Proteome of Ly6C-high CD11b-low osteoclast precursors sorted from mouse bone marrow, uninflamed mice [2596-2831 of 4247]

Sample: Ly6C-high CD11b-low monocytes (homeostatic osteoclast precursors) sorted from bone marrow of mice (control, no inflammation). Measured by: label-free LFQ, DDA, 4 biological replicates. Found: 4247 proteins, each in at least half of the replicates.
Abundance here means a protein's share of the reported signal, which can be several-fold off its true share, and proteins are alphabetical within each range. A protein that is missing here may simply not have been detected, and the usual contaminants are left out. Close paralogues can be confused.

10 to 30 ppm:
gene,accession,protein
Acsf3,Q3URE1,"Malonate--CoA ligase ACSF3, mitochondrial"
Adap1,E9PY16,ArfGAP with dual PH domains 1
Afg3l2,Q8JZQ2,Mitochondrial inner membrane m-AAA protease component AFG3L2
Agk,Q9ESW4,"Acylglycerol kinase, mitochondrial"
Aif1,O70200,Allograft inflammatory factor 1
Akap10,O88845,"A-kinase anchor protein 10, mitochondrial"
Alg5,Q9DB25,Dolichyl-phosphate beta-glucosyltransferase
Anln,Q8K298,Anillin
Ap1g2,O88512,AP-1 complex subunit gamma-like 2
Arl6ip6,Q8BH07,ADP-ribosylation factor-like protein 6-interacting protein 6
Arl8a,Q8VEH3,ADP-ribosylation factor-like protein 8A
Armc10,Q9D0L7,Armadillo repeat-containing protein 10
Ash2l,Q91X20,Set1/Ash2 histone methyltransferase complex subunit ASH2
Atp5pf,P97450,"ATP synthase peripheral stalk subunit F6, mitochondrial"
Bak1,O08734,Bcl-2 homologous antagonist/killer
Blvrb,Q923D2,Flavin reductase (NADPH)
Bola1,Q9D8S9,BolA-like protein 1
Bptf,A2A654,Bromodomain PHD finger transcription factor
Brd3,Q8K2F0,Bromodomain-containing protein 3
Bub1b,Q9Z1S0,Mitotic checkpoint serine/threonine-protein kinase BUB1 beta
Carm1,Q9WVG6,Histone-arginine methyltransferase CARM1
Cdc27,A2A6Q5,Cell division cycle protein 27 homolog
Cdk5rap3,Q99LM2,CDK5 regulatory subunit-associated protein 3
Cdk9,Q99J95,Cyclin-dependent kinase 9
Cenpc,P49452,Centromere protein C
Cep43,Q66JX5,Centrosomal protein 43
Champ1,Q8K327,Chromosome alignment-maintaining phosphoprotein 1
Chchd2,Q9D1L0,Coiled-coil-helix-coiled-coil-helix domain-containing protein 2
Chchd6,Q91VN4,MICOS complex subunit Mic25
Chlsn,Q9CXL3,Cholesin
Chmp3,Q9CQ10,Charged multivesicular body protein 3
Chmp6,P0C0A3,Charged multivesicular body protein 6
Ciao1,Q99KN2,Probable cytosolic iron-sulfur protein assembly protein CIAO1
Ckb,Q04447,Creatine kinase B-type
Clcc1,Q99LI2,Chloride channel CLIC-like protein 1
Cog5,Q8C0L8,Conserved oligomeric Golgi complex subunit 5
Commd9,Q8K2Q0,COMM domain-containing protein 9
Cpq,Q9WVJ3,Carboxypeptidase Q
Cpsf7,Q8BTV2,Cleavage and polyadenylation specificity factor subunit 7
Csnk2a2,O54833,Casein kinase II subunit alpha'
Cwc27,Q3TKY6,Spliceosome-associated protein CWC27 homolog
Cyp20a1,Q8BKE6,Cytochrome P450 20A1
Cyp4f16,Q99N17,Cytochrome P450 CYP4F16
Daglb,Q91WC9,Diacylglycerol lipase-beta
Dcaf11,Q91VU6,DDB1- and CUL4-associated factor 11
Dcaf7,P61963,DDB1- and CUL4-associated factor 7
Dennd4b,Q3U1Y4,DENN domain-containing protein 4B
Denr,Q9CQJ6,Density-regulated protein
Dhdh,Q9DBB8,"Trans-1,2-dihydrobenzene-1,2-diol dehydrogenase"
Dhodh,O35435,"Dihydroorotate dehydrogenase (quinone), mitochondrial"
Dip2b,Q3UH60,Disco-interacting protein 2 homolog B
Dlg1,Q811D0,Disks large homolog 1
Dnajc11,Q5U458,DnaJ homolog subfamily C member 11
Eif2ak2,Q03963,"Interferon-induced, double-stranded RNA-activated protein kinase"
Emc3,Q99KI3,ER membrane protein complex subunit 3
Eml3,Q8VC03,Echinoderm microtubule-associated protein-like 3
Exoc6,Q8R313,Exocyst complex component 6
Exosc1,Q9DAA6,Exosome complex component CSL4
Exosc6,Q8BTW3,Exosome complex component MTR3
Fam111a,Q9D2L9,Serine protease FAM111A
Fam136a,Q9CR98,Protein FAM136A
Fbxo22,Q78JE5,F-box only protein 22
Fcho2,Q3UQN2,F-BAR domain only protein 2
Galnt1,O08912,Polypeptide N-acetylgalactosaminyltransferase 1
Gfpt1,P47856,Glutamine--fructose-6-phosphate aminotransferase [isomerizing] 1
Glrx,Q9QUH0,Glutaredoxin-1
Gnaq,P21279,Guanine nucleotide-binding protein G(q) subunit alpha
Gnl2,Q99LH1,Nucleolar GTP-binding protein 2
Grhpr,Q91Z53,Glyoxylate reductase/hydroxypyruvate reductase
Grk6,O70293,G protein-coupled receptor kinase 6
Gsk3a,Q2NL51,Glycogen synthase kinase-3 alpha
Helb,Q6NVF4,DNA helicase B
Hip1,Q8VD75,Huntingtin-interacting protein 1
Htatip2,Q9Z2G9,Protein HTATIP2
Htatsf1,Q8BGC0,17S U2 SnRNP complex component HTATSF1
Iah1,Q9DB29,Isoamyl acetate-hydrolyzing esterase 1 homolog
IntS13,Q8QZV7,Integrator complex subunit 13
Itch,Q8C863,E3 ubiquitin-protein ligase Itchy
Iws1,Q8C1D8,Protein IWS1 homolog
Kat7,Q5SVQ0,Histone acetyltransferase KAT7
Kcmf1,Q80UY2,E3 ubiquitin-protein ligase KCMF1
Kif13b,A0A286YCV9,Kinesin family member 13B
Kif20b,Q80WE4,Kinesin-like protein KIF20B
Kif2a,P28740,Kinesin-like protein KIF2A
Klf13,Q9JJZ6,Krueppel-like factor 13
Kmt2d,Q6PDK2,Histone-lysine N-methyltransferase 2D
Lancl2,Q9JJK2,LanC-like protein 2
Lig3,P97386,DNA ligase 3
Lmf2,Q8C3X8,Lipase maturation factor 2
Lpcat1,Q3TFD2,Lysophosphatidylcholine acyltransferase 1
Lsm6,P62313,U6 snRNA-associated Sm-like protein LSm6
Madd,Q80U28,MAP kinase-activating death domain protein
Maea,Q4VC33,E3 ubiquitin-protein transferase MAEA
Mak16,Q8BGS0,Protein MAK16 homolog
Man1b1,A2AJ15,"Endoplasmic reticulum mannosyl-oligosaccharide 1,2-alpha-mannosidase"
Man2b2,O54782,Epididymis-specific alpha-mannosidase
Mark2,Q05512,Serine/threonine-protein kinase MARK2
Mbd2,Q9Z2E1,Methyl-CpG-binding domain protein 2
Mcl1,P97287,Induced myeloid leukemia cell differentiation protein Mcl-1 homolog
Mgat2,Q921V5,"Alpha-1,6-mannosyl-glycoprotein 2-beta-N-acetylglucosaminyltransferase"
Mocs3,A2BDX3,Adenylyltransferase and sulfurtransferase MOCS3
Mospd2,Q9CWP6,Motile sperm domain-containing protein 2
Mpc1,P63030,Mitochondrial pyruvate carrier 1
Mphosph10,Q810V0,U3 small nucleolar ribonucleoprotein protein MPP10
Mrpl19,Q9D338,Large ribosomal subunit protein bL19m
Mrpl22,Q8BU88,Large ribosomal subunit protein uL22m
Mrpl37,Q921S7,Large ribosomal subunit protein mL37
Mrps22,Q9CXW2,Small ribosomal subunit protein mS22
Mta1,Q8K4B0,Metastasis-associated protein MTA1
Mtnd4,P03911,NADH-ubiquinone oxidoreductase chain 4
Mtor,Q9JLN9,Serine/threonine-protein kinase mTOR
Mtx1,P47802,Metaxin-1
Myo1c,Q9WTI7,Unconventional myosin-Ic
Nagpa,Q8BJ48,N-acetylglucosamine-1-phosphodiester alpha-N-acetylglucosaminidase
Naip2,Q9QUK4,Baculoviral IAP repeat-containing protein 1b
Nbeal2,Q6ZQA0,Neurobeachin-like protein 2
Ncor1,Q60974,Nuclear receptor corepressor 1
Ncor2,Q9WU42,Nuclear receptor corepressor 2
Nedd1,P33215,Protein NEDD1
Nelfb,Q8C4Y3,Negative elongation factor B
Nlrx1,Q3TL44,NLR family member X1
Nol10,Q5RJG1,Nucleolar protein 10
Npl,Q9DCJ9,N-acetylneuraminate lyase
Nrf1,Q9WU00,Nuclear respiratory factor 1
Nufip2,Q5F2E7,FMR1-interacting protein NUFIP2
Nup88,Q8CEC0,Nuclear pore complex protein Nup88
Oas1a,P11928,2'-5'-oligoadenylate synthase 1A
Otulinl,Q3TVP5,Inactive ubiquitin thioesterase OTULINL
Oxa1l,Q8BGA9,Mitochondrial inner membrane protein OXA1L
P10404,P10404,MLV-related proviral Env polyprotein
Paf1,Q8K2T8,RNA polymerase II-associated factor 1 homolog
Pals2,Q9JLB0,Protein PALS2
Parp9,Q8CAS9,Protein mono-ADP-ribosyltransferase PARP9
Paxbp1,P58501,PAX3- and PAX7-binding protein 1
Pcid2,Q8BFV2,PCI domain-containing protein 2
Pfdn5,Q9WU28,Prefoldin subunit 5
Pgrmc1,O55022,Membrane-associated progesterone receptor component 1
Pi4ka,E9Q3L2,Phosphatidylinositol 4-kinase alpha
Pigk,Q9CXY9,GPI-anchor transamidase
Pigt,Q8BXQ2,GPI-anchor transamidase component PIGT
Pip4k2a,O70172,Phosphatidylinositol 5-phosphate 4-kinase type-2 alpha
Pla2g15,Q8VEB4,Lysosomal phospholipase A and acyltransferase
Plbd2,Q3TCN2,Putative phospholipase B-like 2
Plch1,Q4KWH5,"1-phosphatidylinositol 4,5-bisphosphate phosphodiesterase eta-1"
Poglut1,Q8BYB9,Protein O-glucosyltransferase 1
Pole,Q9WVF7,DNA polymerase epsilon catalytic subunit A
Pole3,Q9JKP7,DNA polymerase epsilon subunit 3
Polr2h,Q923G2,"DNA-directed RNA polymerases I, II, and III subunit RPABC3"
Pop1,Q8K205,"Processing of 1, ribonuclease P/MRP family, (S. cerevisiae)"
Ppa2,Q91VM9,"Inorganic pyrophosphatase 2, mitochondrial"
Ppie,Q9QZH3,Peptidyl-prolyl cis-trans isomerase E
Ppif,Q99KR7,"Peptidyl-prolyl cis-trans isomerase F, mitochondrial"
Ppme1,Q8BVQ5,Protein phosphatase methylesterase 1
Ppp4r1,Q8K2V1,Serine/threonine-protein phosphatase 4 regulatory subunit 1
Prkaa1,Q5EG47,5'-AMP-activated protein kinase catalytic subunit alpha-1
Prkra,Q9WTX2,Interferon-inducible double-stranded RNA-dependent protein kinase activator A
Prpf38a,Q4FK66,Pre-mRNA-splicing factor 38A
Prune1,Q8BIW1,Exopolyphosphatase PRUNE1
Ptges2,Q8BWM0,Prostaglandin E synthase 2
Ptgr2,Q8VDQ1,Prostaglandin reductase 2
Ptpn12,P35831,Tyrosine-protein phosphatase non-receptor type 12
Ptpn2,Q06180,Tyrosine-protein phosphatase non-receptor type 2
Ptpre,P49446,Receptor-type tyrosine-protein phosphatase epsilon
Pum1,Q80U78,Pumilio homolog 1
Pus10,Q9D3U0,tRNA pseudouridine synthase Pus10
Rab11fip1,Q9D620,Rab11 family-interacting protein 1
Rab3d,P35276,Ras-related protein Rab-3D
Rab9a,Q9R0M6,Ras-related protein Rab-9A
Rasal3,Q8C2K5,RAS protein activator like-3
Rbm12,Q8R4X3,RNA-binding protein 12
Rbm27,Q5SFM8,RNA-binding protein 27
Rbm42,Q91V81,RNA-binding protein 42
Rbm7,Q9CQT2,RNA-binding protein 7
Rbmx,Q9WV02,"RNA-binding motif protein, X chromosome"
Reps1,O54916,RalBP1-associated Eps domain-containing protein 1
Rgs19,Q9CX84,Regulator of G-protein signaling 19
Riox2,Q8CD15,Ribosomal oxygenase 2
Rnf114,Q9ET26,E3 ubiquitin-protein ligase RNF114
Rtf1,A2AQ19,RNA polymerase-associated protein RTF1 homolog
S100a8,P27005,Protein S100-A8
Saal1,Q9D2C2,Protein SAAL1
Sap130,Q8BIH0,Histone deacetylase complex subunit SAP130
Sec24d,Q6NXL1,"SEC24 homolog D, COPII coat complex component"
Sell,P18337,L-selectin
Selplg,Q62170,P-selectin glycoprotein ligand 1
Serpina1d,Q00897,Alpha-1-antitrypsin 1-4
Setd3,Q91WC0,Actin-histidine N-methyltransferase
Sgpp1,Q9JI99,Sphingosine-1-phosphate phosphatase 1
Slc25a20,Q9Z2Z6,Mitochondrial carnitine/acylcarnitine carrier protein
Smap,Q9R0P4,Small acidic protein
Sp2,Q9D2H6,Transcription factor Sp2
Spg21,Q9CQC8,Maspardin
Spin1,Q61142,Spindlin-1
Sqstm1,Q64337,Sequestosome-1
Srek1,Q8BZX4,Splicing regulatory glutamine/lysine-rich protein 1
Ssr3,Q9DCF9,Translocon-associated protein subunit gamma
Stx4,P70452,Syntaxin-4
Stx5,Q8K1E0,Syntaxin-5
Supt4h1b/Supt4h1a,Q9Z199,Transcription elongation factor SPT4-B
Syne1,Q6ZWR6,Nesprin-1
Sypl1,O09117,Synaptophysin-like protein 1
Tax1bp1,Q3UKC1,Tax1-binding protein 1 homolog
Tbc1d10b,Q8BHL3,TBC1 domain family member 10B
Tbrg4,Q91YM4,FAST kinase domain-containing protein 4
Terf2,O35144,Telomeric repeat-binding factor 2
Tes,P47226,Testin
Tex10,Q3URQ0,Testis-expressed protein 10
Thoc1,Q8R3N6,THO complex subunit 1
Thumpd3,P97770,tRNA (guanine(6)-N(2))-methyltransferase THUMP3
Timm9,Q9WV98,Mitochondrial import inner membrane translocase subunit Tim9
Tiprl,Q8BH58,TIP41-like protein
Tmed4,Q8R1V4,Transmembrane emp24 domain-containing protein 4
Topbp1,Q6ZQF0,DNA topoisomerase 2-binding protein 1
Trnt1,Q8K1J6,"CCA tRNA nucleotidyltransferase 1, mitochondrial"
Trrap,Q80YV3,Transformation/transcription domain-associated protein
Tspo,P50637,Translocator protein
Ttr,P07309,Transthyretin
Uap1,Q91YN5,UDP-N-acetylhexosamine pyrophosphorylase
Uba3,Q8C878,NEDD8-activating enzyme E1 catalytic subunit
Ubqln1,Q8R317,Ubiquilin-1
Ubr7,Q8BU04,Putative E3 ubiquitin-protein ligase UBR7
Ubxn7,Q6P5G6,UBX domain-containing protein 7
Ufm1,P61961,Ubiquitin-fold modifier 1
Unc93b1,Q8VCW4,Protein unc-93 homolog B1
Vezf1,Q5SXC4,Vascular endothelial zinc finger 1
Vrk3,Q8K3G5,Serine/threonine-protein kinase VRK3
Wbp2,P97765,WW domain-binding protein 2
Wdfy1,E9Q4P1,WD repeat and FYVE domain-containing protein 1
Wdr33,Q8K4P0,pre-mRNA 3' end processing protein WDR33
Wdr37,Q8CBE3,WD repeat-containing protein 37
Wdr46,Q9Z0H1,WD repeat-containing protein 46
Wls,Q6DID7,Protein wntless homolog
Xrcc1,Q60596,DNA repair protein XRCC1
Znf326,O88291,DBIRD complex subunit ZNF326
Znf740,Q6NZQ6,Zinc finger protein 740
Zzef1,Q5SSH7,Zinc finger ZZ-type and EF-hand domain-containing protein 1